# rpoA (DNA-directed RNA polymerase subunit alpha) in Phaeodactylum tricornutum

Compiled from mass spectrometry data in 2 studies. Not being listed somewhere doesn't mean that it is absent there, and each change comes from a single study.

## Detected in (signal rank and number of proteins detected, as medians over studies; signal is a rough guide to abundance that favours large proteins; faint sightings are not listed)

  cultured cells | no. 2000 of 4000 (2 studies, 1700 to 2300)
  cultured cells (Phaeodactylum tricornutum with Marinobacter sp.) | no. 2400 of 4300 (1 study)
  cultured cells (Phaeodactylum tricornutum with Rhodophyticola sp.) | no. 2600 of 4600 (1 study)